**Collagen type IV alpha 2 chain (COL4A2), Macaca mulatta [F6X897]**

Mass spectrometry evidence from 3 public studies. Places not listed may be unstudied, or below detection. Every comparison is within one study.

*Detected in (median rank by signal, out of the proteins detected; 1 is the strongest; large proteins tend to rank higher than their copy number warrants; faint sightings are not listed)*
  lung [#43 of 6200 (1 study)]
  femoral artery [#41 of 3500 (1 study)]
  carotid artery [#61 of 4500 (1 study)]
  femoral vein [#53 of 3300 (1 study)]
  aortic arch [#72 of 4800 (1 study)]
  fallopian tube [#97 of 6400 (1 study)]
  thyroid gland [#110 of 5000 (1 study)]
  spleen [#140 of 6400 (1 study)]
  uterus [#120 of 4800 (1 study)]
  stomach [#160 of 6600 (1 study)]
  ileocecum [#150 of 5300 (1 study)]
  cecum [#180 of 6500 (1 study)]
  facial skin [#140 of 3400 (1 study)]
  pituitary gland [#210 of 7200 (1 study)]
  kidney [#280 of 5900 (1 study)]
  ovary [#270 of 4400 (1 study)]
  thymus [#340 of 6800 (1 study)]
  duodenum [#350 of 5900 (1 study)]
  skin of back [#340 of 5300 (1 study)]
  heart [#280 of 3300 (1 study)]
  adrenal gland [#510 of 7100 (1 study)]
  skeletal muscle [#310 of 2000 (1 study)]
  pancreas [#840 of 5300 (1 study)]
  liver [#810 of 4900 (1 study)]
  frontal pole [#1100 of 6000 (1 study)]
  superior temporal gyrus [#1400 of 6000 (1 study)]
  hypothalamus [#1600 of 6100 (1 study)]
  supramarginal gyrus [#2100 of 6200 (1 study)]
  hippocampus [#2000 of 5800 (1 study)]
  seminal plasma [#1100 of 1600 (1 study)]

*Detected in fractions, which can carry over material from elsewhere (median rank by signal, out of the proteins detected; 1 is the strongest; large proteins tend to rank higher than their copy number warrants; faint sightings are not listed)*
  amniotic fluid, depleted of abundant proteins [#250 of 1300 (1 study)]